## THOC5 THO complex subunit 5, Homo sapiens [Q13769] (entries 1 to 209 of 627)

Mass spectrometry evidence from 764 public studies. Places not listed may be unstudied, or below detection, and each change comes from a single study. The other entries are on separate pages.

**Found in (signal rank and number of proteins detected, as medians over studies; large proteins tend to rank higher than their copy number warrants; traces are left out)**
* KM12SM cells  #730 of 6700 (1 study)
* KM12C cells  #880 of 6800 (1 study)
* embryoid bodies  #960 of 7200 (1 study)
* mesangial cells  #950 of 6800 (1 study)
* acute myeloid leukemia cells  #780 of 4300 (1 study)
* EGI-1 cells  #910 of 5800 (1 study)
* TEX cells  #1100 of 6800 (1 study)
* D283 Med cells  #1300 of 9600 (1 study)
* cervical squamous cell carcinoma cells  #1100 of 6300 (1 study)
* SCaBER cells  #1000 of 5400 (1 study)
* T-ALL cells  #1200 of 7500 (1 study)
* THP-1 macrophages (Homo sapiens with Vaccinia virus)  #1200 of 7200 (1 study)
* NALM-6 cells  #1300 of 8100 (1 study)
* NCI-H660 cells  #1500 of 9500 (1 study)
* K029A cells  #1300 of 6600 (1 study)
* MUTZ-3 cells  #1000 of 4200 (1 study)
* LM2 cells  #1400 of 7400 (1 study)
* HL-60 cells  #1200 of 5700 (3 studies, 950 to 1400)
* fibroblasts (Homo sapiens with Human betaherpesvirus 5)  #1300 of 6900 (1 study)
* Huh7 cells (Homo sapiens with Poliovirus)  #690 of 1800 (1 study)
* TIG-3 cells  #1300 of 6700 (1 study)
* Huh7 cells (Homo sapiens with Zika virus)  #710 of 1800 (1 study)
* BT-20 cells  #1500 of 8100 (1 study)
* osteosarcoma cells  #1400 of 7100 (1 study)
* proximal tubular epithelial cells  #1400 of 6400 (1 study)
* 1BR3-hTERT cells  #1500 of 7400 (1 study)
* RH36 cells  #1100 of 4300 (1 study)
* LS180 cells  #1800 of 11000 (1 study)
* Flp-In 293 cells  #1500 of 7700 (1 study)
* HEK293T cells (Homo sapiens with Severe acute respiratory syndrome coronavirus 2)  #1300 of 5200 (1 study)
* peripheral blood AML blasts  #1300 of 5500 (1 study)
* Huh7 cells (Homo sapiens with MERS coronavirus)  #1500 of 6900 (1 study)
* intermediate monocytes  #1200 of 4100 (1 study)
* Ewing sarcoma xenograft tumors (Homo sapiens with Mus musculus)  #1400 of 5600 (1 study)
* giant cell tumor of bone cells  #1600 of 7000 (1 study)
* iPSC-derived neural cells  #1700 of 8300 (1 study)
* HEL92.1.7 cells  #1400 of 5800 (1 study)
* UM-UC-3 cells  #1400 of 5200 (1 study)
* cancer cell lines  #1600 of 6900 (2 studies, 1300 to 1800)
* iPSC-derived neuronal cells  #1700 of 7600 (1 study)
* embryonic stem cells  #1600 of 7200 (5 studies, 980 to 3600)
* PLB-985 cells  #1500 of 5900 (1 study)
* BT-549 cells  #1600 of 7000 (3 studies, 1400 to 1800)
* Huh7 cells (Homo sapiens with Severe acute respiratory syndrome coronavirus 2)  #1700 of 7600 (1 study)
* A549 cells (Homo sapiens with Human adenovirus C serotype 5)  #1500 of 5600 (1 study)
* Huh7 cells (Homo sapiens with SARS coronavirus)  #1600 of 6500 (1 study)
* LM3 cells  #1500 of 5300 (1 study)
* SNU-C5 cells (Homo sapiens with Escherichia coli)  #1900 of 9100 (1 study)
* HFFF-TERT fibroblasts (Homo sapiens with Human betaherpesvirus 5)  #1700 of 7000 (2 studies, 1200 to 2100)
* ME-1 cells  #1600 of 5800 (1 study)
* SEM cells  #1900 of 8100 (1 study)
* NCI-H1568 cells  #1700 of 7200 (1 study)
* UT-7 cells  #1600 of 5900 (1 study)
* HaCaT cells (Homo sapiens with Human alphaherpesvirus 1)  #1600 of 5800 (1 study)
* SNU-C5 cells  #1900 of 8000 (1 study)
* Jurkat cells  #1600 of 5900 (18 studies, middle half 1100 to 2100)
* MDA-MB-468 cells  #1700 of 6700 (3 studies, 1700 to 2200)
* A549 cells (Homo sapiens with Simian adenovirus Y25 with Severe acute respiratory syndrome coronavirus 2)  #1700 of 6400 (1 study)
* N/TERT-1 keratinocytes  #1800 of 6900 (1 study)
* pancreatic cancer cells  #1700 of 6300 (3 studies, 1400 to 2400)
* K562 cells  #1700 of 6200 (20 studies, middle half 1400 to 2500)
* U1 cells (Homo sapiens with Human immunodeficiency virus 1)  #1800 of 6400 (1 study)
* brain organoids (Homo sapiens with Oropouche virus)  #1600 of 5200 (1 study)
* SIG-M5 cells  #1700 of 5800 (1 study)
* cultured cancer cells  #2000 of 8300 (1 study)
* MEL202 R625G-DEG cells  #2000 of 7900 (1 study)
* SW620 cells  #1800 of 6700 (4 studies, 470 to 2700)
* KBM-7 cells  #1900 of 7500 (1 study)
* Hep3B2.1-7 cells  #1800 of 6600 (1 study)
* naive T cells  #1600 of 5400 (1 study)
* JeKo-1 cells  #1700 of 5500 (1 study)
* CD4+CCR6+ T cells  #1600 of 5000 (1 study)
* CD34+ hematopoietic stem/progenitor cells  #1900 of 7000 (1 study)
* RS4;11 cells  #1700 of 5800 (1 study)
* SET-2 cells  #1700 of 5900 (1 study)
* telencephalic organoids  #1700 of 5900 (1 study)
* T24 cells  #1700 of 5700 (3 studies, 1200 to 3000)
* OPM-2 cells  #2100 of 8100 (1 study)
* KYSE-270 cells  #2100 of 8300 (1 study)
* memory T cells  #1700 of 5500 (1 study)
* SeAx cells  #1300 of 3500 (1 study)
* A549 cells (Homo sapiens with Influenza A virus)  #1900 of 7100 (4 studies, 1100 to 2400)
* MCF7 and T47D cells  #2000 of 7400 (1 study)
* monocyte-derived macrophages  #1800 of 6200 (2 studies, 190 to 3400)
* SW480 cells  #2000 of 7400 (6 studies, 410 to 3000)
* SNU-423 cells  #1900 of 6600 (1 study)
* U937 cells  #1800 of 5800 (5 studies, 1500 to 2600)
* HCCLM3 cells  #1800 of 5800 (1 study)
* VL-17A cells  #1900 of 6100 (1 study)
* 293T cells (Homo sapiens with Severe acute respiratory syndrome coronavirus 2)  #2100 of 7600 (1 study)
* 1411H cells  #1100 of 2100 (1 study)
* AML blasts  #1800 of 5800 (2 studies, 1700 to 1900)
* fibroblasts (Homo sapiens with human cytomegalovirus)  #1900 of 6600 (1 study)
* peripheral blood leukemia cells  #1800 of 5600 (3 studies, 1300 to 2100)
* MKL-1 cells (Homo sapiens with Merkel cell polyomavirus)  #1500 of 3900 (1 study)
* ML-2 cells  #1800 of 5800 (1 study)
* H460 cells  #2000 of 6500 (1 study)
* SK-MEL-28 cells  #2000 of 7000 (2 studies)
* iPSC-derived cardioids  #1600 of 4600 (1 study)
* PL-21 cells  #1800 of 5700 (1 study)
* diffuse intrinsic pontine glioma cells  #1200 of 2600 (1 study)
* OVCAR-3 cells  #2300 of 8700 (2 studies, 1600 to 3000)
* OCI-Ly1 cells  #2200 of 7900 (1 study)
* bone marrow mesenchymal stem cells  #2100 of 7100 (1 study)
* SKM-1 cells  #1900 of 6000 (1 study)
* LP-1 cells  #2200 of 8100 (1 study)
* CD4+ CAR-T cells  #1800 of 5100 (1 study)
* OV231 cells  #2100 of 7200 (1 study)
* placenta barrier model  #2100 of 7000 (1 study)
* LNCaP cells  #1900 of 6000 (7 studies, 1400 to 2900)
* RC-K8 cells  #2200 of 7800 (1 study)
* KG-1 cells  #1900 of 6000 (1 study)
* Huh7 cells  #2100 of 7200 (11 studies, middle half 1800 to 3200)
* HEK293 cells  #2000 of 6500 (40 studies, middle half 1700 to 2500)
* fibroblasts (Homo sapiens with Murine respirovirus)  #2100 of 7300 (1 study)
* thymus  #1400 of 3100 (1 study)
* EA.hy926 cells  #2200 of 7900 (2 studies, 2000 to 2500)
* A431 cells  #2300 of 8000 (2 studies, 1100 to 3400)
* RPMI-8226 cells  #2000 of 6200 (2 studies, 1700 to 2300)
* OCI-AML5 cells  #1900 of 5900 (1 study)
* CD4+ T cells  #2200 of 7700 (2 studies, 1500 to 3000)
* renal proximal tubular epithelial cells (Homo sapiens with BK polyomavirus)  #2200 of 7500 (1 study)
* EOL-1 cells  #2000 of 5900 (1 study)
* iPSC-derived cardiac cells  #2100 of 6800 (1 study)
* fibroblasts  #2200 of 7300 (3 studies, 2100 to 2400)
* pancreatic neuroendocrine neoplasm  #2100 of 7000 (1 study)
* RKO cells  #2100 of 6500 (6 studies, 1600 to 2900)
* renal proximal tubular epithelial cells  #2200 of 7500 (1 study)
* 293T cells  #1900 of 5400 (2 studies, 1700 to 2000)
* HT-1080 cells  #2100 of 6600 (4 studies, 1500 to 3100)
* HAP1 cells  #2200 of 7000 (12 studies, middle half 1700 to 3000)
* Hs 578T cells  #2000 of 5600 (2 studies, 1800 to 2200)
* SH-SY5Y cells  #2300 of 7500 (13 studies, middle half 1400 to 2600)
* 1321N1 cells  #2700 of 11000 (1 study)
* SD-1 cells  #2000 of 5700 (1 study)
* synovial membrane  #2200 of 7000 (1 study)
* NB4 cells  #2000 of 6000 (1 study)
* foreskin fibroblasts  #2200 of 7200 (1 study)
* VCaP cells  #2100 of 6300 (2 studies, 2000 to 2200)
* KG-1a cells  #2000 of 6000 (1 study)
* ARPE-19 cells  #2400 of 8300 (1 study)
* Merkel cell carcinoma xenograft tumor (Homo sapiens with Mus musculus)  #2700 of 11000 (1 study)
* SF188 cells  #1400 of 2800 (1 study)
* AsPC-1 cells  #2200 of 6700 (1 study)
* Caco-2 cells (Homo sapiens with Severe acute respiratory syndrome coronavirus 2)  #1900 of 5200 (3 studies, 1700 to 2500)
* urothelial cells (Homo sapiens with BK polyomavirus)  #2300 of 7500 (1 study)
* OCI cells  #1400 of 2900 (1 study)
* MOLM-13 cells  #2300 of 7600 (2 studies, 1800 to 2900)
* peripheral blood leukocytes  #1700 of 4100 (1 study)
* HT-29 cells  #2300 of 7100 (6 studies, 1300 to 4600)
* ovarian clear cell carcinoma cells  #2100 of 6100 (1 study)
* SK-N-BE(2) cells (Homo sapiens with Human alphaherpesvirus 3)  #2000 of 5600 (1 study)
* TT cells  #2400 of 8100 (1 study)
* KM12L4a cells  #2000 of 5600 (1 study)
* Kasumi-1 cells  #1800 of 4500 (3 studies, 1400 to 2100)
* WaGa cells (Homo sapiens with Merkel cell polyomavirus)  #1800 of 4200 (1 study)
* 2-cell embryo  #2100 of 6100 (1 study)
* Ramos cells  #2000 of 5500 (4 studies, 1400 to 3000)
* PSN1 cells  #2600 of 8900 (1 study)
* gastric cancer cell lines  #2400 of 7500 (1 study)
* SCC13 cells  #1800 of 4400 (1 study)
* MIA PaCa-2 cells  #2200 of 6100 (8 studies, middle half 1900 to 2300)
* Ewing sarcoma cells  #2400 of 7300 (1 study)
* urothelial cells  #2400 of 7500 (1 study)
* RD cells  #2400 of 7700 (2 studies, 1800 to 3100)
* JJN-3 cells  #2600 of 8400 (1 study)
* OCI-AML2 cells  #2000 of 5200 (2 studies, 1900 to 2100)
* Calu-3 cells  #2400 of 7400 (2 studies, 1500 to 3300)
* CuFi-5 cells  #1700 of 3700 (1 study)
* OMM2.3 cells  #1600 of 3300 (1 study)
* SUM159PT cells  #2200 of 6000 (4 studies, 1400 to 3400)
* neurons  #2100 of 5800 (1 study)
* prostate cancer cells  #2600 of 8400 (2 studies, 2400 to 2700)
* Caco-2 cells  #2300 of 6800 (3 studies, 1900 to 2900)
* BT-474 cells  #2200 of 5800 (4 studies, 1600 to 3800)
* P12-ICHIKAWA cells  #1600 of 3300 (1 study)
* PeTa cells  #1700 of 3700 (1 study)
* A431/CCKBR cells  #1700 of 3500 (1 study)
* T-REx-293 cells  #2400 of 7100 (2 studies, 1900 to 2900)
* osteoblasts  #2400 of 7100 (1 study)
* double-positive cells  #2200 of 5800 (1 study)
* induced pluripotent stem cells  #2500 of 7700 (15 studies, middle half 2000 to 3500)
* hESC-derived organoids  #2400 of 7200 (1 study)
* pleura  #2100 of 5500 (1 study)
* kidney tubular epithelial cells  #2800 of 9200 (1 study)
* prostate tumor orthograft (Homo sapiens with Mus musculus)  #1600 of 3000 (1 study)
* MOLT-4 cells  #2200 of 5600 (2 studies, 1900 to 2400)
* MDA-MB-231 cells  #2200 of 5800 (20 studies, middle half 1900 to 2700)
* stem cell-derived cerebral organoids  #2200 of 5600 (1 study)
* dermal microvascular endothelial cells  #2400 of 6700 (2 studies, 1300 to 3400)
* low-grade serous ovarian cancer cells  #1700 of 3400 (1 study)
* MCF-7 cells  #2300 of 6400 (19 studies, middle half 2000 to 2700)
* COR-L24 cells  #2700 of 8500 (1 study)
* glioblastoma cells  #2100 of 5200 (2 studies, 1900 to 2400)
* NCI-H929 cells  #2700 of 8500 (1 study)
* THP-1 cells  #2300 of 5900 (13 studies, middle half 1800 to 2600)
* LNCaP AI cells  #2400 of 6700 (1 study)
* mobilized peripheral blood CD34+ cells  #2700 of 8300 (1 study)
* neural stem cells  #2700 of 8400 (2 studies, 2500 to 3000)
* HMy2.C1R cells  #2600 of 7700 (1 study)
* BxPC-3 cells  #1700 of 3400 (2 studies, 1700 to 1800)
* iPSC-derived microglia  #2400 of 6700 (2 studies, 2200 to 2600)
* THP-1 cells (Homo sapiens with Semliki Forest virus)  #2100 of 4900 (1 study)
* brain  #2400 of 6300 (1 study)
* A673 cells  #2300 of 5900 (2 studies, 1400 to 3200)
* peripheral blood mononuclear cells  #2300 of 6100 (4 studies, 1900 to 3500)
* GAMG cells  #2500 of 7000 (2 studies, 1900 to 3100)
* MRC-5 cells (Homo sapiens with Simian adenovirus Y25 with Severe acute respiratory syndrome coronavirus 2)  #2300 of 5900 (1 study)
* OVCAR-8 cells  #2400 of 6300 (2 studies, 2100 to 2700)